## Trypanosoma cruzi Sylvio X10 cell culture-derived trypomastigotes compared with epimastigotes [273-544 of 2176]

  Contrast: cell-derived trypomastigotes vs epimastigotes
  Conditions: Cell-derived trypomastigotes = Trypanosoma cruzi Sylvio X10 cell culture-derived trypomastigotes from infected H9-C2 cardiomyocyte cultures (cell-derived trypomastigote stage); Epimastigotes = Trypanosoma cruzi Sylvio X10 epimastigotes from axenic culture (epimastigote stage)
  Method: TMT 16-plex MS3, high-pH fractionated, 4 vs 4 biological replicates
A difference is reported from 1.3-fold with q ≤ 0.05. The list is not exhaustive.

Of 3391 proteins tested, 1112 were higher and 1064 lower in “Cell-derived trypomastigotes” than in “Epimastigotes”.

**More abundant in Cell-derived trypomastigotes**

| gene name | protein | fold change | q |
| --- | --- | --- | --- |
| C4B63_15g15 | dolichyl-diphosphooligosaccharide--protein glycotransferase | 6.8x | 3e-06 |
| ECC02_000833 | EF-hand domain-containing protein | 6.7x | 3e-05 |
| C3747_14g197 | START domain-containing protein | 6.6x | 5e-06 |
| C4B63_10g489 | Arf-GAP domain-containing protein | 6.6x | 5e-05 |
| Tc00.1047053509789.50 | Rab-like GTPase activating protein, putative | 6.6x | 3e-05 |
| TCDM_04237 | Uncharacterized protein | 6.6x | 6e-07 |
| MOQ_004828 | Protein kinase, putative,serine/threonine protein kinase, putative | 6.6x | 8e-06 |
| TCDM_00262 | mitogen-activated protein kinase kinase | 6.5x | 6e-06 |
| C4B63_28g67 | SET domain-containing protein | 6.5x | 6e-07 |
| C4B63_44g169 | GOLD domain-containing protein | 6.5x | 1e-06 |
| C4B63_17g221 | Aurora kinase | 6.5x | 3e-06 |
| TCDM_03239 | Endonuclease G | 6.5x | 8e-07 |
| C3747_139g48 | Putative 40S ribosomal protein S9 | 6.5x | 3e-07 |
| Tc00.1047053510381.20 | ABC transporter, putative | 6.4x | 1e-06 |
| Tc00.1047053511507.100 | NFACT RNA-binding domain-containing protein | 6.3x | 4e-05 |
| Tc00.1047053509685.40 | Trans-sialidase, putative | 6.3x | 1e-05 |
| C4B63_2g355 | Nuclear protein | 6.3x | 6e-06 |
| C4B63_14g3 | Putative hexose transporter | 6.3x | 4e-05 |
| P40273 | Histone H1.M6.1 | 6.3x | 0.0002 |
| TCDM_10179 | Trans-sialidase | 6.2x | 7e-05 |
| G0Z1J9 | Flagellum-adhesion glycoprotein | 6.2x | 2e-05 |
| C3747_63g50c | Putative acyl-CoA binding protein | 6.2x | 0.0001 |
| TCDM_06519 | UDP-glucose:glycoprotein glucosyltransferase | 6.2x | 3e-06 |
| ECC02_001677 | Protein kinase domain-containing protein | 6.1x | 0.0002 |
| TCDM_14419 | Histone H3 variant | 6.1x | 7e-05 |
| TCDM_02059 | Dynein regulatory complex subunit 3 | 6.1x | 6e-07 |
| C4B63_4g98 | Uncharacterized protein | 6.1x | 4e-06 |
| C4B63_32g46 | Calpain-like cysteine peptidase | 6.1x | 6e-06 |
| TCDM_14300 | Uncharacterized protein | 6x | 9e-07 |
| Tc00.1047053510329.90 | C-8 sterol isomerase, putative | 5.9x | 0.0003 |
| TCDM_01263 | Uncharacterized protein | 5.9x | 3e-05 |
| C4B63_26g278 | Arginine kinase | 5.8x | 3e-06 |
| MOQ_002385 | Fibronectin type-III domain-containing protein | 5.8x | 7e-05 |
| TCDM_02249 | Golgi SNARE protein | 5.8x | 1e-06 |
| C4B63_4g269 | Uncharacterized protein | 5.7x | 9e-07 |
| C4B63_94g89 | Putative trans-sialidase, Group II | 5.7x | 1e-06 |
| TCDM_08555 | ERGIC and golgi family 3 | 5.7x | 2e-06 |
| TCDM_03354 | Flagellar Member 5 | 5.6x | 2e-05 |
| C4B63_141g33 | Putative trans-sialidase, Group I | 5.6x | 0.004 |
| C3747_7g136 | Zinc-finger of a C2HC-type | 5.6x | 2e-05 |
| TCDM_02859 | Radial spoke protein 3 | 5.5x | 7e-07 |
| C3747_1g476 | Putative Unc104-like kinesin | 5.5x | 6e-06 |
| TCDM_04375 | non-specific serine/threonine protein kinase | 5.5x | 9e-06 |
| TCDM_13966 | Ribosomal protein S19 | 5.4x | 2e-06 |
| C4B63_26g188 | Prostaglandin F2alpha synthase | 5.4x | 7e-05 |
| Tc00.1047053509245.10 | Uncharacterized protein | 5.4x | 1e-06 |
| MOQ_007971 | 60S ribosomal protein L2, putative | 5.4x | 5e-07 |
| C4B63_303g6 | Histone H2B | 5.3x | 2e-06 |
| Tc00.1047053503395.50 | 40S ribosomal protein S12 | 5.3x | 2e-06 |
| TCDM_13865 | Nucleoplasmin-like domain-containing protein | 5.3x | 5e-06 |
| Tc00.1047053508153.180 | aspartyl aminopeptidase | 5.3x | 3e-07 |
| C3747_36g722c | Succinate dehydrogenase subunit | 5.3x | 6e-06 |
| C4B63_127g27 | Cilia- and flagella-associated protein 43 | 5.3x | 4e-06 |
| C3747_58g59c | Putative RNA-binding protein | 5.3x | 3e-06 |
| TCDM_01530 | LRRK2 ARM repeat domain-containing protein | 5.2x | 4e-07 |
| ECC02_001667 | Glycerol-3-phosphate dehydrogenase NAD-dependent N-terminal domain-containing protein | 5.2x | 1e-05 |
| C4B63_135g21 | Cytochrome c peroxidase, mitochondrial | 5.2x | 0.003 |
| C4B63_55g166 | Putative endoplasmic reticulum oxidoreductin | 5.1x | 0.0001 |
| Tc00.1047053511239.10 | Uncharacterized protein | 5.1x | 2e-05 |
| C4B63_21g298c | Nuclear transport factor 2 | 5x | 5e-07 |
| C4B63_18g325 | Putative endosomal trafficking protein RME-8 | 5x | 1e-05 |
| ECC02_004710 | PH domain-containing protein | 4.9x | 0.0002 |
| C3747_43g99 | Putative transcription modulator/accessory protein | 4.9x | 1e-05 |
| C4B63_35g78 | Flagellar calcium-binding 24 kDa protein | 4.9x | 6e-06 |
| TCDM_01477 | Ubiquitin hydrolase | 4.8x | 5e-06 |
| C4B63_132g12 | Putative trans-sialidase, Group V | 4.8x | 0.0006 |
| Tc00.1047053511367.129 | Thioesterase domain-containing protein | 4.8x | 0.0002 |
| TCDM_08112 | Protein transport protein Sec24C | 4.7x | 7e-07 |
| MOQ_004308 | BRCT domain-containing protein | 4.7x | 4e-05 |
| C4B63_10g404 | Guanine deaminase | 4.7x | 0.0002 |
| C4B63_16g176 | Neutral sphingomyelinase activation associated factor-like protein | 4.6x | 6e-06 |
| C4B63_102g56 | Uncharacterized protein | 4.6x | 2e-05 |
| TCDM_02764 | Glycosylphosphatidylinositol (GPI) anchor | 4.6x | 7e-06 |
| C4B63_69g26 | mannosyl-glycoprotein endo-beta-N-acetylglucosaminidase | 4.6x | 4e-07 |
| C3747_97g183 | Uncharacterized protein | 4.5x | 4e-06 |
| C4B63_81g98 | Uncharacterized protein | 4.5x | 2e-05 |
| C4B63_45g202 | Leishmanolysin-like peptidase | 4.5x | 4e-06 |
| Tc00.1047053503459.10 | Sperm microtubule inner protein 1 C-terminal domain-containing protein | 4.5x | 4e-06 |
| C4B63_23g71 | Template-activating factor I | 4.4x | 2e-06 |
| TCDM_12448 | Cilia- and flagella-associated protein 58 central coiled coil domain-containing protein | 4.4x | 0.0007 |
| C4B63_11g25 | (d)CMP kinase | 4.4x | 3e-07 |
| C3747_69g187 | Putative dynein arm light chain | 4.4x | 7e-06 |
| TCDM_04801 | ATP-binding cassette protein | 4.3x | 4e-05 |
| TCDM_14108 | Arf-GAP domain-containing protein | 4.3x | 4e-06 |
| Q94798 | Surface protein-1 | 4.3x | 0.0003 |
| TCDM_14097 | EF-hand domain-containing protein | 4.3x | 4e-05 |
| C4B63_10g125 | Ankyrin repeat protein | 4.3x | 2e-06 |
| C4B63_56g59 | Leucine-rich repeat protein (LRRP) | 4.3x | 0.0009 |
| C4B63_427g1 | Ribosome recycling factor domain-containing protein | 4.3x | 7e-06 |
| C4B63_10g287 | Paraflagellar rod protein 2 | 4.3x | 1e-05 |
| C4B63_2g105 | Uncharacterized protein | 4.3x | 3e-05 |
| Q5XLF1 | Paraflagellar rod protein PFR5 | 4.3x | 1e-05 |
| TCDM_06051 | Uncharacterized protein | 4.2x | 8e-06 |
| TCDM_00325 | Phosphatidylinositol-4-phosphate 5-kinase | 4.2x | 6e-06 |
| TCDM_07383 | Uncharacterized protein | 4.2x | 3e-05 |
| TCDM_01363 | Inosine/uridine-preferring nucleoside hydrolase domain-containing protein | 4.2x | 4e-05 |
| C4B63_57g120 | Flagellar Member 1 | 4.2x | 1e-05 |
| TCDM_03132 | MIF4G domain-containing protein | 4.1x | 2e-05 |
| Tc00.1047053508827.70 | 40S ribosomal protein S17, putative | 4.1x | 8e-06 |
| TCDM_03949 | Putative dynein heavy chain | 4.1x | 0.0008 |
| C4B63_2g410 | Uncharacterized protein | 4.1x | 7e-05 |
| C3747_35g119 | Putative inosine-guanine nucleoside hydrolase | 4.1x | 0.0004 |
| Tc00.1047053510101.70 | Pretranslocation protein, alpha subunit, putative | 4.1x | 0.0003 |
| C3747_70g81 | Putative ADP-ribosylation factor-like 2, arl2 | 4.1x | 5e-05 |
| TCDM_00584 | Phosphatidylinositol-4-phosphate 5-kinase | 4.1x | 4e-05 |
| C4B63_23g191 | EF-hand domain-containing protein | 4x | 6e-06 |
| C4B63_13g240 | Uncharacterized protein | 4x | 0.0002 |
| C4B63_101g13 | Uncharacterized protein | 4x | 6e-05 |
| TCDM_04273 | Uncharacterized protein | 4x | 8e-05 |
| C4B63_14g155 | Paraflagellar rod component | 4x | 8e-05 |
| Tc00.1047053504199.20 | P25-alpha | 4x | 0.0001 |
| C3747_6g520 | DNA-(apurinic or apyrimidinic site) endonuclease | 4x | 0.0001 |
| TCDM_09813 | Trichohyalin-plectin-homology domain-containing protein | 4x | 0.0001 |
| C4B63_26g201 | Phosphodiesterase | 3.9x | 4e-06 |
| C4B63_7g254 | Nucleoside diphosphate kinase 3 | 3.9x | 9e-07 |
| C3747_136g569c | Uncharacterized protein | 3.9x | 7e-05 |
| Tc00.1047053509749.33 | 60S ribosomal protein L29 | 3.9x | 0.0003 |
| TCDM_09277 | Amastin | 3.9x | 0.0008 |
| C4B63_54g172 | Coatomer subunit zeta | 3.9x | 2e-05 |
| C4B63_23g82 | Uncharacterized protein | 3.8x | 3e-05 |
| C3747_148g106 | Uncharacterized protein | 3.8x | 5e-05 |
| C4B63_2g223 | Uncharacterized protein | 3.8x | 2e-05 |
| TCDM_03814 | Uncharacterized protein | 3.8x | 0.0002 |
| TCDM_02234 | Uncharacterized protein | 3.8x | 2e-05 |
| Tc00.1047053506779.60 | DNA-direcetd RNA polymerase II, subunit 9, putative | 3.8x | 0.0001 |
| Tc00.1047053506871.40 | Bardet-Biedl syndrome 9 protein | 3.8x | 3e-05 |
| C4B63_29g223 | Putative trans-sialidase, Group II | 3.8x | 9e-05 |
| Tcrab11 | Putative GTP-binding protein RAB11 | 3.8x | 5e-06 |
| TCDM_06548 | Dolichyl-P-Man:GDP-Man5GlcNAc2-PP-dolichyl alpha-1,3-mannosyltransferase | 3.8x | 3e-05 |
| C4B63_23g130 | fumarate hydratase | 3.8x | 5e-06 |
| C4B63_2g211 | Flagellum attachment zone protein 4 | 3.8x | 1e-05 |
| C4B63_221g25 | Putative actin interacting protein-like protein | 3.8x | 5e-05 |
| TCDM_14191 | Ribosomal protein L37 | 3.8x | 2e-05 |
| ECC02_000417 | EF-hand domain-containing protein | 3.8x | 6e-06 |
| Tc00.1047053511805.20 | Trichohyalin, putative | 3.7x | 9e-05 |
| C3747_23g134 | Uncharacterized protein | 3.7x | 0.0002 |

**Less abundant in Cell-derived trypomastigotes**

| gene | description | fold change | q |
| --- | --- | --- | --- |
| TCDM_00901 | Copper homeostasis protein cutC homolog | 3.6x | 0.0005 |
| C3747_71g13 | Putative poly(A)-specific ribonuclease PARN | 3.6x | 0.0004 |
| C4B63_253g14 | Uncharacterized protein | 3.6x | 6e-05 |
| TCDM_04138 | Uncharacterized protein | 3.6x | 0.0007 |
| C3747_148g107 | Uncharacterized protein | 3.6x | 0.0004 |
| C3747_207g110 | Cystathionine beta-synthase | 3.6x | 0.005 |
| C4B63_207g13 | Aldo/keto reductase | 3.6x | 5e-05 |
| C4B63_19g36 | Uncharacterized protein | 3.6x | 5e-06 |
| C3747_32g141 | Putative glycerate kinase | 3.6x | 0.01 |
| TCDM_02558 | Cytoskeleton associated protein | 3.6x | 4e-05 |
| C4B63_11g57 | D-alanyl-glycyl endopeptidase-like protein | 3.6x | 3e-05 |
| Tc00.1047053509429.59 | Mucin-associated surface protein (MASP) | 3.5x | 2e-05 |
| Tc00.1047053508257.204 | Cytochrome c oxidase assembly protein PET191 | 3.5x | 1e-05 |
| C4B63_293g3 | Uncharacterized protein | 3.5x | 0.0005 |
| TCDM_07108 | Uncharacterized protein | 3.5x | 0.0001 |
| TCDM_06094 | Uncharacterized protein | 3.5x | 0.0004 |
| MOQ_009306 | NADP-dependent alcohol hydrogenase, putative | 3.5x | 0.0002 |
| C3747_193g57 | Solanesyl-diphosphate synthase | 3.5x | 0.003 |
| C4B63_61g96 | J domain-containing protein | 3.5x | 0.0002 |
| Tc00.1047053511033.29 | Uncharacterized protein | 3.5x | 0.002 |
| C4B63_28g163 | Uncharacterized protein | 3.5x | 8e-06 |
| TCDM_03177 | Aldehyde dehydrogenase | 3.5x | 0.0002 |
| C4B63_39g350 | Membrane-bound acid phosphatase 2 | 3.5x | 0.0001 |
| Tc00.1047053509509.20 | C-1-tetrahydrofolate synthase, cytoplasmic, putative | 3.5x | 2e-06 |
| C4B63_11g79 | Translation elongation factor KOW-like domain-containing protein | 3.4x | 6e-05 |
| TCDM_07700 | Calpain-like cysteine peptidase | 3.4x | 0.001 |
| C3747_60g73 | Uncharacterized protein | 3.4x | 0.0005 |
| TCDM_13936 | Ribosomal protein L30 ferredoxin-like fold domain-containing protein | 3.4x | 4e-06 |
| TCDM_01635 | Nucleolar GTP-binding protein 1 | 3.4x | 0.0004 |
| C4B63_19g140 | Putative elongation factor 2 | 3.4x | 6e-06 |
| TCDM_09441 | Uncharacterized protein | 3.4x | 8e-05 |
| C3747_501g7 | Putative cystathionine beta-synthase | 3.4x | 0.001 |
| C4B63_4g3069c | Cytochrome c oxidase assembly protein COX19 | 3.4x | 0.003 |
| C4B63_193g13 | Nodulin-like domain-containing protein | 3.4x | 0.006 |
| C4B63_27g229 | Cyclin 1 | 3.4x | 0.0002 |
| C4B63_30g131 | Cystathionine beta-synthase | 3.3x | 0.003 |
| ECC02_000733 | Myosin motor domain-containing protein | 3.3x | 0.0008 |
| C4B63_52g33 | ADP/ATP translocase | 3.3x | 0.0003 |
| C3747_33g216 | Uncharacterized protein | 3.3x | 0.0006 |
| TCDM_10373 | Chromosome partition protein Smc | 3.3x | 0.0007 |
| TCDM_09575 | Trichohyalin | 3.3x | 2e-05 |
| C4B63_2g729 | Structural maintenance of chromosomes protein | 3.3x | 4e-05 |
| C4B63_6g412 | Mitochondrial RNA binding complex 1 subunit | 3.3x | 0.0009 |
| C3747_203g65 | Putative trans-sialidase, Group VI | 3.3x | 0.0003 |
| C4B63_259g9 | Putative Ran-binding protein | 3.3x | 0.0003 |
| C4B63_41g299 | Putative retrotransposon hot spot (RHS) protein | 3.2x | 5e-05 |
| Tc00.1047053507949.50 | Uncharacterized protein | 3.2x | 0.0002 |
| C3747_171g46 | 60S ribosomal protein L7a | 3.2x | 0.0004 |
| Tc00.1047053506315.20 | Uncharacterized protein | 3.2x | 0.0002 |
| TCDM_03752 | Vacuolar transporter chaperone 4 | 3.2x | 7e-05 |
| TCDM_02777 | Regulatory subunit of protein kinase a-like protein | 3.2x | 4e-05 |
| C4B63_147g59 | Trafficking protein particle complex subunit | 3.2x | 2e-05 |
| ECC02_005042 | Elongation of fatty acids protein | 3.2x | 3e-05 |
| TCDM_00869 | Aspartate aminotransferase | 3.2x | 0.002 |
| C3747_247g16 | DRBM domain-containing protein | 3.2x | 0.0001 |
| C4B63_26g317 | Threonyl/alanyl tRNA synthetase SAD domain-containing protein | 3.2x | 5e-05 |
| C3747_48g26 | Phospholipid-transporting ATPase | 3.2x | 0.0003 |
| Tc00.1047053511907.70 | Short chain dehydrogenase/reductase, putative | 3.2x | 5e-05 |
| C4B63_55g91 | WW domain-containing protein | 3.2x | 0.0001 |
| C3747_47g287 | Putative Zinc-finger containing protein | 3.2x | 7e-05 |
| Tc00.1047053504163.80 | BILBO1 N-terminal domain-containing protein | 3.2x | 4e-05 |
| C4B63_76g58 | Tripartite attachment complex protein 102 | 3.2x | 0.0001 |
| C3747_40g133 | Small ribosomal subunit protein uS5 C-terminal domain-containing protein | 3.2x | 2e-05 |
| C4B63_282g14 | Tyrosine-protein phosphatase domain-containing protein | 3.1x | 0.0005 |
| Tc00.1047053509719.40 | Cytochrome P450, putative | 3.1x | 8e-05 |
| C3747_258g25 | Acyl carrier protein | 3.1x | 3e-05 |
| C4B63_7g444 | Putative retrotransposon hot spot (RHS) protein | 3.1x | 7e-06 |
| TCDM_01046 | Protein-serine/threonine kinase | 3.1x | 0.002 |
| Tc00.1047053510575.200 | Chaperone DnaJ protein, putative | 3.1x | 5e-05 |
| TCDM_05191 | Thioredoxin domain-containing protein | 3.1x | 2e-05 |
| C3747_69g153 | Nucleolar pre-ribosomal-associated protein 1 C-terminal domain-containing protein | 3.1x | 0.0007 |
| TCDM_04186 | 2-oxoisovalerate dehydrogenase subunit alpha | 3.1x | 4e-05 |
| TCDM_06022 | Putative RNA-editing complex protein MP81 | 3.1x | 0.0002 |
| TCDM_04573 | Uncharacterized protein | 3.1x | 0.002 |
| Tc00.1047053410923.20 | Retrotransposon hot spot (RHS) protein, putative | 3.1x | 0.0002 |
| C4B63_112g23 | Putative pantothenate kinase subunit | 3.1x | 4e-05 |
| C4B63_6g146 | Putative haloacid dehalogenase-like hydrolase | 3.1x | 0.0001 |
| Tc00.1047053509023.190 | Uncharacterized protein | 3.1x | 0.0001 |
| C4B63_15g19 | Putative NADH-dependent fumarate reductase | 3.1x | 6e-05 |
| ECC02_006641 | nicotinamidase | 3.1x | 0.002 |
| C4B63_21g53 | Putative RNA-binding protein | 3.1x | 0.0003 |
| C3747_55g89 | Nuclear RNA binding domain | 3.1x | 0.0002 |
| Tc00.1047053508153.994 | Cytochrome c oxidase copper chaperone, putative | 3.1x | 4e-05 |
| TCDM_08875 | Myosin heavy chain | 3x | 0.0004 |
| TCDM_14364 | Uncharacterized protein | 3x | 0.0002 |
| Tc00.1047053511817.240 | Ribosomal protein L9 domain-containing protein | 3x | 0.0003 |
| C4B63_2g732 | Uncharacterized protein | 3x | 0.0003 |
| C3747_4g767 | Scaffold protein Nfu/NifU N-terminal domain-containing protein | 3x | 6e-05 |
| C3747_47g47 | Present in the outer mitochondrial membrane proteome 25 | 3x | 3e-05 |
| TCDM_07304 | Uracil phosphoribosyltransferase | 3x | 7e-05 |
| C4B63_59g129 | Putative MIX protein | 3x | 4e-05 |
| C4B63_2g393 | RRM domain-containing protein | 3x | 3e-05 |
| C4B63_40g98 | Uncharacterized protein | 3x | 0.0001 |
| TCDM_00269 | SET domain-containing protein | 3x | 2e-05 |
| C4B63_4g1393c | U1-type domain-containing protein | 3x | 0.0003 |
| TCDM_00895 | Cap-specific mRNA (nucleoside-2'-O-)-methyltransferase | 3x | 0.0002 |
| TCDM_06598 | Retrotransposon hot spot (RHS) protein | 3x | 0.0007 |
| TCDM_08466 | cytochrome-b5 reductase | 3x | 4e-06 |
| C3747_63g35 | serine O-acetyltransferase | 3x | 8e-05 |
| C4B63_76g32 | Putative guide RNA associated protein, GAP2 | 2.9x | 0.0005 |
| C4B63_143g25 | Putative 60S ribosomal protein L19 | 2.9x | 0.003 |
| C4B63_9g220 | Thioredoxin domain-containing protein | 2.9x | 4e-05 |
| ECC02_001571 | AB hydrolase-1 domain-containing protein | 2.9x | 0.001 |
| TCDM_00204 | Uncharacterized protein | 2.9x | 4e-05 |
| TCDM_09858 | Mitogen-activated protein kinase | 2.9x | 0.0003 |
| C3747_23g327 | Putative carnitine O-acetyltransferase | 2.9x | 0.0003 |
| C4B63_167g34 | Putative retrotransposon hot spot (RHS) protein | 2.9x | 0.0002 |
| MOQ_001896 | dTDP-glucose 4,6-dehydratase, putative | 2.9x | 0.01 |
| Tc00.1047053508965.70 | CSD domain-containing protein | 2.9x | 0.003 |
| TCDM_00441 | U3 small nucleolar RNA-associated protein 14 | 2.9x | 0.0003 |
| C3747_41g197 | Putative tyrosine aminotransferase | 2.9x | 0.009 |
| TCDM_02137 | Aldehyde dehydrogenase | 2.9x | 0.0001 |
| MOQ_001311 | Haloacid dehalogenase-like hydrolase, putative | 2.8x | 0.001 |
| TCDM_06206 | Fatty acyl CoA synthetase 2 | 2.8x | 1e-05 |
| ECC02_005043 | Elongation of fatty acids protein | 2.8x | 0.0002 |
| ECC02_008852 | Aminotransferase class I/classII domain-containing protein | 2.8x | 0.003 |
| TCDM_02323 | NTF2 domain-containing protein | 2.8x | 5e-05 |
| TCDM_05259 | Pumilio/PUF RNA binding protein 2 | 2.8x | 3e-05 |
| TCDM_07553 | Uncharacterized protein | 2.8x | 7e-05 |
| C4B63_118g20 | Putative retrotransposon hot spot (RHS) protein | 2.8x | 0.003 |
| C4B63_47g83 | Putative nuclear cap binding complex subunit CBP110 | 2.8x | 0.0009 |
| Tc00.1047053507991.40 | PH domain-containing protein | 2.8x | 0.0002 |
| A0A2S1JL29 | Alcohol dehydrogenase | 2.8x | 0.002 |
| ECC02_005623 | Phosphatidylinositol-4-phosphate 5-kinase related | 2.8x | 0.0001 |
| C3747_19g126 | Putative NADH dehydrogenase | 2.8x | 0.0003 |
| TCDM_13977 | inorganic diphosphatase | 2.8x | 4e-06 |
| C4B63_351g27c | DUF1935 domain-containing protein | 2.8x | 0.003 |
| C3747_40g123 | Paraflagellar rod protein | 2.8x | 0.001 |
| C4B63_119g34 | Putative retrotransposon hot spot (RHS) protein | 2.8x | 0.0007 |
| C3747_19g162 | Putative mitochondrial intermediate peptidase | 2.8x | 1e-05 |
| C3747_29g255 | Putative Unc104-like kinesin | 2.8x | 4e-05 |
| C4B63_2g354 | Isopentenyl-diphosphate delta-isomerase | 2.8x | 0.0001 |
| TCDM_07892 | NADH-dependent fumarate reductase | 2.8x | 0.0003 |
| C4B63_20g41 | RNA helicase | 2.8x | 0.0001 |
| TCDM_04844 | H(+)-exporting diphosphatase | 2.8x | 7e-05 |
| Tc00.1047053507795.100 | Mitochondrial ribosomal protein L3, putative | 2.8x | 0.0003 |